Title: Proteins in the monosome fraction of cycloheximide-treated cultured rat cortical neurons (1 to 297 of 1191)

Cortical neurons from embryonic rats were grown in culture until mature and then treated with cycloheximide, which freezes ribosomes on mRNA. Lysates were separated on sucrose gradients, and the single-ribosome (80S monosome) fraction was pelleted and analysed by label-free mass spectrometry. Proteins were identified against a human sequence database, so they carry the names of their human counterparts.

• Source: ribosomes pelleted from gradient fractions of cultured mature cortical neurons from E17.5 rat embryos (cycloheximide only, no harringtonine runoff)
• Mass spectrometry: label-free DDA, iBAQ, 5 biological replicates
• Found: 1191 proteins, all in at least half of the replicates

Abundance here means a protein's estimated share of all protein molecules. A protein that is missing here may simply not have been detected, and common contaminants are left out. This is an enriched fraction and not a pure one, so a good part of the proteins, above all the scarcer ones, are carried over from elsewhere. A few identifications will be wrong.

ACTG1: 8.7%; TUBA1A/TUBA3D/TUBA3C: 3.6%; VIM: 3.3%; TUBB2B: 3%; H2BC13/H2BC14/H2BC15/…: 1.8%; RPS27A/UBC: 1.7%; GFAP: 1.3%; H3C15: 1.1%; RPS28: 1.1%; H4C1: 1.1%; RPLP1: 0.95%; ATP5F1A: 0.94%; ATP5F1B: 0.94%; RPL23A: 0.91%; RPL31: 0.9%; RPL7A: 0.88%; RPL26/RPL26L1: 0.82%; RPS14: 0.8%; PHB1: 0.76%.
RPL17: 0.75%; RPS12: 0.74%; DBN1: 0.73%; RPS27: 0.72%; RPL6: 0.71%; RPS25: 0.66%; RPL5: 0.64%; RPS10/RPS10P5: 0.6%; RPLP0/RPLP0P6: 0.59%; RPL10A: 0.59%; RPL12: 0.59%; ATP6V0D1: 0.58%; CALM3/CALM2/CALM1: 0.57%; RPL18: 0.57%; RPL22: 0.57%; ACTC1/ACTG2/ACTA1/…: 0.57%; RPS8: 0.55%; RPS20: 0.55%; RPSA: 0.54%.
RPL19: 0.53%; RPS18: 0.53%; RPL11: 0.52%; RPL13: 0.52%; RPL38: 0.51%; RPL23: 0.51%; RPS3: 0.49%; ATP1A3: 0.48%; RPL27: 0.46%; RPL3: 0.45%; RPL30: 0.44%; RPL24: 0.44%; TUBB4B: 0.44%; H1-2: 0.43%; RPS4X: 0.43%; RPL9: 0.42%; RPS19: 0.42%; RPS3A: 0.41%; RPS7: 0.41%.
RPL8: 0.41%; GNB1: 0.41%; SLC25A6: 0.4%; RPL15: 0.39%; PHB2: 0.39%; RPL7: 0.38%; DPYSL2: 0.38%; RPL34: 0.38%; ACTR2: 0.38%; HSPA8: 0.38%; RPL27A: 0.38%; RPL10: 0.37%; RPL36: 0.37%; GNAO1: 0.37%; RPS6: 0.36%; RPS5: 0.35%; RPS16: 0.34%; VDAC1: 0.34%; H2AC20/H2AC18: 0.34%.
PSMA5: 0.33%; RPLP2: 0.33%; ATP6V0A1: 0.33%; RPS11: 0.33%; RPS9: 0.33%; YWHAE: 0.33%; RACK1: 0.32%; RPS21: 0.32%; TUBB: 0.32%; RPS2: 0.32%; RPL4: 0.31%; EEF1A1P5/EEF1A1: 0.3%; RPL32: 0.3%; PSMA3: 0.28%; GPM6A: 0.28%; CCT2: 0.28%; ACTR3: 0.27%; ERH: 0.27%; RPS26/RPS26P11: 0.27%.
PA2G4: 0.27%; RPS23: 0.27%; VDAC2: 0.27%; DPYSL3: 0.26%; CCT8: 0.26%; PSMA7: 0.26%; GLUL: 0.26%; PSMC5: 0.26%; H2AX/H2AC1/H2AC21: 0.26%; RPS13: 0.25%; FAU: 0.25%; RPL14: 0.25%; PSMC6: 0.25%; RPL35: 0.24%; RPL35A: 0.24%; CCT3: 0.24%; RPL36A/RPL36AL: 0.24%; RPL18A: 0.24%; CORO1C: 0.24%.
CAMK2B: 0.23%; RPS15A: 0.23%; TCP1: 0.23%; RPS24: 0.23%; GNG2: 0.22%; RPL13A: 0.22%; CFL1: 0.22%; PSMC1: 0.22%; PSMA4: 0.22%; ATP1B1: 0.22%; MYL6: 0.22%; PSMB1: 0.21%; RPL21: 0.21%; PSMD11: 0.21%; PSMC2: 0.21%; CCT6A: 0.21%; PSMA1: 0.2%; TUBB3: 0.2%; PDHB: 0.2%.
CCT7: 0.19%; PSMA6: 0.19%; HSP90AB1: 0.19%; ARPC4: 0.19%; SLC25A5: 0.18%; VCP: 0.17%; ATP6V1E1/ATP6V1E2: 0.17%; PSMC3: 0.17%; TPP2: 0.17%; CCT5: 0.17%; ATP6V1B2: 0.16%; ERLIN2: 0.16%; PSMD14: 0.16%; ATP6V1G1: 0.16%; PDHA1: 0.15%; GLUD1/GLUD2: 0.15%; ARPC2: 0.15%; NDUFAB1: 0.15%; VAMP2/VAMP3: 0.15%.
ATP6V1A: 0.15%; SPTAN1: 0.15%; PSMD1: 0.15%; CCT4: 0.15%; NPM1: 0.14%; PSMB7: 0.14%; RPS17: 0.14%; PSMC4: 0.13%; GPM6B: 0.13%; RPL37A: 0.13%; MYO5A: 0.13%; ARPC3: 0.13%; CTTN: 0.13%; DPYSL5: 0.13%; DLST: 0.13%; CAMK2A: 0.12%; RPL28: 0.12%; SYT1: 0.12%; NDUFS1: 0.12%.
FLOT2: 0.12%; PSMD2: 0.12%; NDUFA6: 0.12%; DLAT: 0.12%; EEF2: 0.12%; CAPZB: 0.12%; PSMD7: 0.12%; DYNLL1/DYNLL2: 0.12%; CLTC: 0.12%; FTH1: 0.12%; NACA: 0.12%; COX5A: 0.12%; PSMD13: 0.11%; BANF1: 0.11%; PSMA2: 0.11%; PSMD8: 0.11%; AQP4: 0.11%; CKB: 0.11%; PSMD4: 0.11%.
SPTBN1: 0.11%; PSMD12: 0.11%; RPS15: 0.11%; NCAM1: 0.11%; PABPC1: 0.11%; YWHAZ: 0.1%; NME1: 0.1%; GAPDH: 0.1%; NDUFA8: 0.1%; ATP5F1C: 0.1%; STX1A: 0.1%; CAPZA2: 0.1%; NDUFV1: 0.098%; SERBP1: 0.098%; STX1B: 0.097%; MVP: 0.096%; NSF: 0.096%; NDUFS8: 0.096%; NDUFA13: 0.096%.
CHCHD3: 0.095%; PSMD3: 0.095%; STXBP1: 0.095%; NCL: 0.094%; EEF1G: 0.092%; ARPC5: 0.091%; GNB2: 0.09%; AIMP1: 0.09%; PSMB5: 0.089%; MYL12A/MYL12B/MYL9: 0.087%; SYP: 0.086%; YWHAG: 0.084%; CRMP1: 0.083%; HSPA5: 0.081%; ARPC1A: 0.08%; PKM: 0.08%; SNRPD3: 0.078%; SNAP25: 0.077%; NEFM: 0.076%.
FLOT1: 0.075%; DDX39B/DDX39A: 0.075%; PSMB2: 0.075%; HNRNPL: 0.073%; AP2B1: 0.072%; RAB11B/RAB11A: 0.072%; ARPC5L: 0.072%; PSMD6: 0.071%; PSMB3: 0.07%; EEF1D: 0.07%; DYNC1H1: 0.069%; STOML2: 0.069%; DARS1: 0.069%; VAPA: 0.068%; INA: 0.068%; MYH10: 0.067%; IMMT: 0.066%; RAB1A/RAB1B: 0.066%; RTN1: 0.065%.
VDAC3: 0.063%; ACTR1A: 0.063%; MARCKSL1: 0.063%; EIF5A/EIF5AL1/EIF5A2: 0.063%; ATP6V1F: 0.063%; CLTB: 0.062%; MRPL12: 0.062%; CLTA: 0.061%; ALDOC: 0.061%; SEPTIN7: 0.06%; SRSF1: 0.06%; MAPRE2: 0.06%; RAB3A: 0.059%; NDUFS2: 0.058%; NDUFV2: 0.058%; PGRMC1: 0.056%; TUBB4A: 0.056%; RPL22L1: 0.055%; CORO2B: 0.055%.
SUB1: 0.054%, detected in 4 of 5; MAGOH/MAGOHB: 0.054%; HSPD1: 0.054%; H1-5: 0.053%; RBM8A: 0.051%; RARS1: 0.05%; HNRNPD: 0.05%; CSNK2B: 0.05%; OGDH: 0.05%; SRSF2/SRSF8: 0.05%; GYG1: 0.049%; HNRNPK: 0.049%; CANX: 0.049%; RAP1B/RAP1A/RAP1BL: 0.049%; HSP90AA1: 0.049%; AP2S1: 0.048%; TMED2: 0.048%; RAB2A/RAB2B: 0.047%; H2AZ2/H2AZ1: 0.047%.
SRSF3: 0.046%; SYNGR1: 0.045%, detected in 4 of 5; NDUFS3: 0.045%; KARS1: 0.044%; DNAJC5: 0.044%; HNRNPC: 0.043%; SERPINH1: 0.043%; EEF1B2: 0.043%; S100A13: 0.043%; SLC1A3: 0.043%; CXADR: 0.043%; NEFL: 0.043%.

Besides many ribosomal proteins, the pellet holds abundant actin, tubulin, histones and mitochondrial ATP synthase subunits, showing that the monosome region of the gradient also collects other large particles and complexes of similar size. GFAP and vimentin rank high, which reflects astrocytes growing alongside the neurons in these primary cultures.